H2AZ1 Histone H2A.Z, Homo sapiens

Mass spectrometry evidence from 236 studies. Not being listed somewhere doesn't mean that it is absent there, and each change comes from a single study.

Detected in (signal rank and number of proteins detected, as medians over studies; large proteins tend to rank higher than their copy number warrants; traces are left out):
  bone marrow plasma cells  #3 of 3900 (1 study)
  iPSC-derived cardioids  #5 of 4600 (1 study)
  OVCAR-8 cells  #6 of 6000 (1 study)
  AMO-1 cells  #7 of 5300 (1 study)
  SEM cells  #16 of 8100 (1 study)
  adrenal gland  #13 of 3600 (1 study)
  middle temporal gyrus  #13 of 3200 (1 study)
  sensorimotor cortex  #15 of 3200 (1 study)
  placenta  #14 of 2500 (1 study)
  ovary  #18 of 3600 (2 studies, 11 to 25)
  temporal cortex  #36 of 5300 (1 study)
  tonsil  #24 of 2200 (1 study)
  CD4+ T cells  #40 of 4800 (2 studies, 39 to 42)
  occipital cortex  #41 of 3800 (1 study)
  thyroid  #32 of 2100 (2 studies, 12 to 52)
  OMM2.3 cells  #49 of 3300 (1 study)
  kidney organoids  #51 of 3500 (1 study)
  iPSC-derived podocytes  #54 of 3400 (1 study)
  parietal cortex  #57 of 3700 (1 study)
  seminal vesicle  #46 of 1800 (1 study)
  anus  #55 of 2600 (1 study)
  medulla oblongata  #62 of 2900 (1 study)
  meibomian gland carcinoma cells  #72 of 3800 (1 study)
  appendix  #53 of 2000 (1 study)
  naive T cells  #87 of 5400 (1 study)
  EBC-1 cells  #110 of 7100 (1 study)
  SeAx cells  #78 of 3500 (1 study)
  memory T cells  #100 of 5500 (1 study)
  temporal lobe  #96 of 3800 (1 study)
  colon cancer cells  #120 of 6100 (1 study)
  HK-2 cells  #110 of 4600 (2 studies, 110 to 120)
  mammary xenograft tumor (Homo sapiens with Mus musculus)  #160 of 8100 (1 study)
  endometrium  #120 of 4000 (1 study)
  lymphoblastoid cells  #100 of 2700 (1 study)
  brainstem organoids  #120 of 3000 (1 study)
  OCI cells  #120 of 2900 (1 study)
  head and neck squamous cell carcinoma tumor  #210 of 9200 (1 study)
  Merkel cell carcinoma xenograft tumor (Homo sapiens with Mus musculus)  #240 of 11000 (1 study)
  breast tumor  #160 of 4600 (3 studies, 89 to 510)
  thymus  #140 of 3100 (1 study)
  NBL-S cells  #160 of 3900 (1 study)
  oral squamous cell carcinoma  #200 of 4600 (1 study)
  dermis  #130 of 1800 (2 studies, 17 to 240)
  glioblastoma stem cells  #190 of 3400 (1 study)
  retina  #230 of 4100 (2 studies, 28 to 430)
  ACH-3P cells  #190 of 2600 (1 study)
  proximal tubular epithelial cells  #300 of 6400 (1 study)
  BE(2)-C cells  #300 of 5400 (2 studies, 180 to 410)
  NLF cells  #260 of 3600 (1 study)
  fibroblasts  #380 of 7200 (2 studies, 57 to 700)
  iPSC-derived cortical neurons  #310 of 4600 (1 study)
  Capan-2 cells  #330 of 4900 (1 study)
  spleen  #280 of 3200 (1 study)
  cortical organoids  #320 of 4100 (2 studies, 240 to 390)
  jejunal enteroids  #420 of 6700 (1 study)
  medulloblastoma  #440 of 7200 (1 study)
  MCF7-TR cells  #190 of 1300 (1 study)
  mural thrombus  #220 of 1700 (1 study)
  Ramos cells  #350 of 4300 (2 studies, 41 to 670)
  fibroblasts (Homo sapiens with Human betaherpesvirus 5)  #460 of 6900 (1 study)
  palmar fascia  #71 of 160 (1 study)
  pancreas  #360 of 4200 (2 studies, 290 to 440)
  C-33 A cells  #220 of 1400 (1 study)
  exocrine pancreas parenchyma  #290 of 2500 (1 study)
  iPS cells  #340 of 3300 (4 studies, 220 to 920)
  U-87 MG cells  #440 of 5400 (2 studies, 240 to 650)
  jejunum  #79 of 160 (1 study)
  SiHa cells  #250 of 1400 (1 study)
  T2 cells  #490 of 4700 (1 study)
  BxPC-3 cells  #420 of 3400 (2 studies, 410 to 420)
  aortic smooth muscle cells  #530 of 5300 (1 study)
  HEK293T cells (Homo sapiens with Human immunodeficiency virus 1)  #210 of 800 (1 study)
  HPAF-II cells  #530 of 4900 (1 study)
  glioma stem cells  #630 of 6800 (2 studies, 110 to 1100)
  low-grade serous ovarian carcinoma cell lines  #570 of 5500 (1 study)
  CD8+ T cell clones  #420 of 2800 (1 study)
  HEK293T cells (Homo sapiens with Human immunodeficiency virus 2)  #230 of 820 (1 study)
  dental plaque (microbial community with Homo sapiens)  #400 of 2500 (1 study)
  jejunal mucosa  #650 of 6400 (1 study)
  monocyte-derived macrophages  #590 of 5100 (4 studies, 11 to 1800)
  WM-266-4 cells  #410 of 2500 (1 study)
  white matter  #300 of 1300 (2 studies, 90 to 510)
  HCCLM3 cells  #640 of 5800 (1 study)
  mature monocyte-derived dendritic cells  #540 of 3800 (1 study)
  synovial membrane  #740 of 7000 (1 study)
  mature monocyte-derived dendritic cells (Homo sapiens with human herpesvirus 2)  #550 of 3800 (1 study)
  RPMI 8226 cells  #350 of 1600 (1 study)
  monocyte-derived mature dendritic cells (Homo sapiens with Human alphaherpesvirus 2)  #560 of 3900 (1 study)
  cartilage chondrocytes  #500 of 3100 (1 study)
  pancreatic neuroendocrine neoplasm  #760 of 7000 (1 study)
  LN-229 cells  #490 of 2900 (1 study)
  medulla-derived Silk-Ovarioids  #220 of 580 (1 study)
  sonicate fluid  #490 of 2700 (1 study)
  monocyte-derived mature dendritic cells  #580 of 3900 (1 study)
  jejunal enterocytes  #750 of 6200 (1 study)
  bronchial epithelial cells  #580 of 3700 (1 study)
  monocyte-derived mature dendritic cells (Homo sapiens with Human alphaherpesvirus 1)  #600 of 3900 (1 study)
  bile duct  #540 of 2800 (2 studies, 5 to 1100)
  OSU-CLL cells  #300 of 840 (1 study)
  kidney cortex  #820 of 6200 (1 study)
  semen  #460 of 1800 (1 study)
  infrarenal aorta  #530 of 2300 (1 study)
  Hs 578T cells  #830 of 5600 (2 studies, 400 to 1300)
  HT-1080 cells  #1000 of 8500 (2 studies, 290 to 1800)
  HPNE cells  #800 of 4900 (1 study)
  THP-1 cells (Homo sapiens with Mycobacterium marinum)  #630 of 3100 (1 study)
  tumor  #910 of 6200 (1 study)
  neutrophils  #610 of 2700 (2 studies, 150 to 1100)
  3D bone model  #700 of 3300 (1 study)
  MSTO-211H spheroids  #240 of 360 (1 study)
  786-O cells  #520 of 1600 (1 study)
  RPE1 cells  #770 of 3500 (2 studies, 290 to 1300)
  mature monocyte-derived dendritic cells (Homo sapiens with human herpesvirus 1)  #800 of 3800 (1 study)
  pancreatic islets  #910 of 4700 (1 study)
  HSC-6 cells  #770 of 3200 (1 study)
  pancreatic stroma  #610 of 2000 (1 study)
  cortex-derived Silk-Ovarioids  #330 of 580 (1 study)
  placenta barrier model  #1200 of 7000 (1 study)
  HepaRG cells  #670 of 2200 (1 study)
  OKF6/TERT1 cells  #940 of 4100 (1 study)
  gingival fibroblasts (Homo sapiens with Human alphaherpesvirus 1)  #1100 of 5200 (1 study)
  naive pluripotent stem cells  #970 of 4300 (1 study)
  mitral valve  #420 of 780 (1 study)
  olfactory neuroepithelial cells  #810 of 2900 (1 study)
  craniopharyngioma  #900 of 3600 (1 study)
  Hep3B2.1-7 cells  #1200 of 6600 (1 study)
  A673 cells  #1200 of 6300 (1 study)
  coronary artery smooth muscle cells  #920 of 3600 (2 studies, 320 to 1500)
  saliva  #440 of 830 (2 studies, 320 to 570)
  articular cartilage  #390 of 630 (1 study)
  sural nerve  #490 of 920 (1 study)
  SCC-25 cells  #940 of 3300 (1 study)
  Caki-1 cells  #790 of 2200 (1 study)
  ARPE-19 cells  #1500 of 8300 (1 study)
  bone marrow mesenchymal stem cells  #1100 of 4000 (1 study)
  mammary gland  #520 of 950 (1 study)
  glomerulus  #540 of 930 (3 studies, 310 to 550)
  bronchoalveolar lavage fluid  #1000 of 3300 (2 studies, 770 to 1200)
  Ishikawa cells  #1500 of 6800 (1 study)
  BPH1 cells  #720 of 1600 (1 study)
  trophoblast stem cells  #1200 of 4400 (1 study)
  tear fluid  #1000 of 3200 (2 studies, 950 to 1100)
  LNCaP-abl cells  #800 of 1900 (1 study)
  coronary artery  #560 of 880 (1 study)
  prefrontal cortex  #740 of 1500 (1 study)
  ABC-1 cells  #1200 of 3300 (1 study)
  skeletal muscle fibers  #850 of 1800 (3 studies, 490 to 1200)
  bladder cancer cell lines  #1500 of 4900 (1 study)
  RERF-LC-KJ cells  #1200 of 3300 (1 study)
  NB1 cells  #1800 of 6700 (1 study)
  A549 cells  #1800 of 6700 (10 studies, middle half 220 to 2300)
  esophagus  #1700 of 6000 (1 study)
  fibroblasts (Homo sapiens with human cytomegalovirus)  #1800 of 6600 (1 study)
  small airway  #1200 of 2600 (1 study)
  skeletal muscle  #1000 of 1900 (3 studies, 230 to 1400)
  HaCaT cells  #1500 of 3900 (2 studies, 86 to 2800)
  PC-3 cells  #1500 of 3900 (3 studies, 1200 to 1700)
  VM-Cub-1 cells  #1200 of 2400 (1 study)
  UM-UC-3 cells  #1300 of 3100 (1 study)
  alveoli  #890 of 1400 (1 study)
  SNU-423 cells  #2000 of 6600 (1 study)
  HBLAK cells  #1200 of 2400 (1 study)
  kidney  #1400 of 3200 (4 studies, 32 to 4100)
  adipocytes  #1400 of 3000 (1 study)
  T47D cells  #1600 of 3600 (3 studies, 390 to 1700)
  epithelium overlying fibroblastic foci  #1400 of 2500 (1 study)
  hippocampus  #1900 of 4800 (1 study)
  SW480 and SW620 cells  #1700 of 3700 (1 study)
  internal thoracic artery endothelial cells  #1500 of 3000 (1 study)
  BT-20 cells  #2500 of 8100 (1 study)
  dorsolateral prefrontal cortex  #1500 of 2800 (1 study)
  honeycomb cyst airway  #1800 of 3500 (1 study)
  RD cells (Homo sapiens with Enterovirus A71)  #1500 of 2600 (1 study)
  uterine fluid  #1500 of 2400 (1 study)
  urothelial cells (Homo sapiens with BK polyomavirus)  #2700 of 7500 (1 study)
  A549 cells (Homo sapiens with Simian adenovirus Y25 with Severe acute respiratory syndrome coronavirus 2)  #2500 of 6400 (1 study)
  Tig120 fibroblasts  #1900 of 3500 (1 study)
  T cells  #2200 of 4400 (1 study)
  coronary artery endothelial cells  #1800 of 3100 (1 study)
  myospheres  #1600 of 2500 (1 study)
  urothelial cells  #2900 of 7500 (1 study)
  HFFF2 cells  #2900 of 6700 (1 study)
  HFFF2 cells (Homo sapiens with Human betaherpesvirus 5)  #2900 of 6800 (1 study)
  HFFF-TERT fibroblasts (Homo sapiens with human cytomegalovirus)  #2700 of 5800 (1 study)
  differentiated neural progenitor cells  #2700 of 5900 (1 study)
  motor cortex  #2000 of 3000 (1 study)
  renal proximal tubular epithelial cells (Homo sapiens with BK polyomavirus)  #3200 of 7500 (1 study)
  renal proximal tubular epithelial cells  #3300 of 7500 (1 study)
  cultured breast cell line  #3200 of 6900 (1 study)
  cervical squamous cell carcinoma cells  #3100 of 6300 (1 study)
  endothelial cells  #2500 of 4300 (1 study)
  MRC-5 cells (Homo sapiens with Simian adenovirus Y25 with Severe acute respiratory syndrome coronavirus 2)  #3000 of 5900 (1 study)
  HaCaT cells (Homo sapiens with Human alphaherpesvirus 1)  #3000 of 5800 (1 study)
  midbrain organoids  #3300 of 6300 (1 study)
  MRC-5 cells  #3300 of 5900 (1 study)
  right atrium  #3200 of 5200 (1 study)
  HFFF-TERT fibroblasts (Homo sapiens with Human betaherpesvirus 5)  #4100 of 7000 (2 studies, 2800 to 5400)
  giant cell tumor of bone cells  #4300 of 7000 (1 study)
  osteosarcoma cells  #4400 of 7100 (1 study)

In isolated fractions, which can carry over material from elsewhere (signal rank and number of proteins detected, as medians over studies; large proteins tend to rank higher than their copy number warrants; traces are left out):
  HCT116 cells, extracellular vesicles  #9 of 630 (1 study)
  T cells, extracellular vesicles  #12 of 560 (1 study)
  AMO-1 cells, cell surface  #31 of 3400 (1 study)
  retina, extracellular vesicles  #28 of 1300 (1 study)
  MM.1S cells, cell surface  #47 of 2900 (1 study)
  HEK293 cells, chromatin  #59 of 4500 (1 study)
  coronary artery endothelial cells, nucleus  #30 of 1200 (1 study)
  HEK293T cells, lysosomes  #79 of 2700 (1 study)
  subventricular zone, extracellular matrix  #51 of 700 (1 study)
  angular gyrus, Sarkosyl-soluble fraction  #130 of 4000 (1 study)
  Jurkat cells, extracellular vesicles  #100 of 1600 (1 study)
  endothelial cells, extracellular vesicles  #90 of 1100 (1 study)
  fetal cortex cerebroids, soluble ECM fraction  #150 of 2800 (1 study)
  fetal cortex cerebroids, cellular CHAPS-soluble fraction  #150 of 2700 (1 study)
  RPE-1 cells, cell-derived extracellular matrix  #110 of 1200 (1 study)
  NCI-H358 tumoroids, extracellular matrix extract  #170 of 2500 (1 study)
  HCT116 cells, mitochondria  #180 of 2700 (1 study)
  neutrophils, neutrophil extracellular traps  #45 of 160 (1 study)
  omentum, extracellular matrix  #150 of 730 (1 study)
  brain microvessels, microvessels  #240 of 1600 (1 study)
  HEK293T cells, mitochondria  #310 of 2700 (1 study)
  frontal cortex, extracellular matrix  #200 of 900 (1 study)
  tumoroids, culture medium  #180 of 760 (1 study)
  HEK293 cells, nucleoplasm  #400 of 3400 (1 study)
  16HBE14o- cells, extracellular vesicles  #200 of 830 (1 study)
  wound fluid, peptide fraction (<30 kDa filtrate)  #220 of 840 (1 study)
  RPE1 cells, chromatin  #650 of 4600 (1 study)
  K562 cells, lysosomes  #710 of 3700 (1 study)
  LNCaP cells, extracellular vesicles  #960 of 3800 (1 study)
  NCI-H358 cells in decellularized lung scaffold, extracellular matrix extract (Homo sapiens with Rattus norvegicus)  #860 of 3000 (1 study)

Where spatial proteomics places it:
  chromatin  U2OS cells, THP-1 cells
  nucleus  SGBS adipocytes, SGBS preadipocytes, iNeurons

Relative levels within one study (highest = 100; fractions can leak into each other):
  fractions of MDA-MB-231 cells: small extracellular vesicles 100, large extracellular vesicles 62, blebbisomes 26, motile vesicles 5

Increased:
  inflammatory cytokines (TNF-alpha, IL-6, sIL-6R) vs untreated [culture medium of human articular cartilage explants]: 10-fold (n=3, technical repeats)
  cytokines plus injury vs untreated [culture medium of human articular cartilage explants]: 13-fold (n=3, technical repeats)
  aneurysm tissue without thrombus vs control aorta [infrarenal abdominal aorta tissue from human adults]: 26-fold (n=5)
  day 60 vs day 5 of maturation, cTnC D65A mutant [human iPSC-derived cardiomyocytes]: 1.8-fold (n=3)
  lymphocyte-rich hepatocellular carcinoma vs adjacent normal tissue [formalin-fixed paraffin-embedded liver tissue from patients with hepatocellular carcinoma]: 2.2-fold (n=13)
  large cell neuroendocrine carcinoma vs adenocarcinoma [early-stage non-small cell lung cancer tumours]: 1.3-fold (n=10)
  formalin-fixed paraffin-embedded vs fresh frozen preservation [WHO grade I meningioma tumour tissue from patients]: 2.1-fold (n=8)
  periprosthetic joint infection vs non-infectious arthroplasty failure [sonicate fluid from arthroplasty components removed at revision surgery from people]: 1.5-fold (n=24)

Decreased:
  cisplatin vs dimethylformamide vehicle [human A549 lung carcinoma cells]: 1.5-fold (n=5)
  STM METTL3 inhibitor vs DMSO [secreted proteins in conditioned medium of cultured human cells]: 1.4-fold (n=4)
  STM METTL3 inhibitor vs DMSO [cultured human cells]: 1.4-fold (n=4)
  CD44 siRNA knockdown vs control [human Hs578T breast cancer cells]: 1.4-fold (n=3)
  day 1 vs day 0 of neuronal differentiation [H9 human embryonic stem cells differentiating into induced neurons by NGN2 induction]: 1.4-fold (n=2)
  day 2 vs day 0 of neuronal differentiation [H9 human embryonic stem cells differentiating into induced neurons by NGN2 induction]: 1.8-fold (n=2)
  day 4 vs day 0 of neuronal differentiation [H9 human embryonic stem cells differentiating into induced neurons by NGN2 induction]: 2-fold (n=2)
  day 6 vs day 0 of neuronal differentiation [H9 human embryonic stem cells differentiating into induced neurons by NGN2 induction]: 1.9-fold (n=2)
  day 12 vs day 0 of neuronal differentiation [H9 human embryonic stem cells differentiating into induced neurons by NGN2 induction]: 1.3-fold (n=2)
  lesional vs non-lesional skin of psoriasis patients [laser-microdissected inner epidermis (excluding stratum corneum) of human skin biopsies]: 1.7-fold (n=8)
  apical-out suspension culture vs Matrigel culture, both in differentiation medium for 6 days [human jejunal enteroids derived from adult stem cells]: 1.6-fold (n=4)
  MYLIP knockdown vs non-targeting control [lysosomes isolated by Lyso-IP from human K562 CRISPRi cells (total lysosomal extract)]: 1.7-fold (n=3)
  ATP6V1E1 knockdown vs non-targeting control [lysosomes isolated by Lyso-IP from human K562 CRISPRi cells (total lysosomal extract)]: 3.5-fold (n=3)
  TGF-β1 (96 h) vs untreated [culture medium of human kidney PDGFRβ+ mesenchymal cells]: 1.4-fold (n=3)
  palbociclib 6 days vs 2 days [human RPE1 cells arrested in G1 with palbociclib]: 1.8-fold (n=3)
  palbociclib alone (enlarged) vs palbociclib plus Torin1 for 6 days [human RPE1 cells arrested in G1 with palbociclib]: 1.8-fold (n=3)
  enlarged cells vs contact-inhibited cells, both in palbociclib for 6 days [human RPE1 cells arrested in G1 with palbociclib]: 1.9-fold (n=3)
  aging vs control [human WI-38 fibroblast cells]: 7.8-fold

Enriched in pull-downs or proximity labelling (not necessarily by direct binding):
  RPA70 pull-down vs IgG control [anti-RPA70 immunoprecipitates from FACS-sorted G1-phase human U-2 OS FUCCI cells vs anti-IgG control immunoprecipitates from FACS-sorted G1-phase human U-2 OS FUCCI cells]: 4.5-fold (n=4)

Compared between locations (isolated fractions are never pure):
  nucleus vs cytosol, resting cells [Homo sapiens CD4+ T cells]: 14-fold higher (n=3)
  fibroblastic foci vs IPF alveoli [laser-capture microdissected formalin-fixed lung tissue from humans]: 3.8-fold lower (n=12)
  MoVes vs small EVs [extracellular vesicles from human MDA-MB-231 breast cancer cells]: 18-fold lower (n=3)
  MDA-MB-453 exosomes vs MCF7 exosomes [Homo sapiens extracellular vesicles]: 2-fold higher (n=4)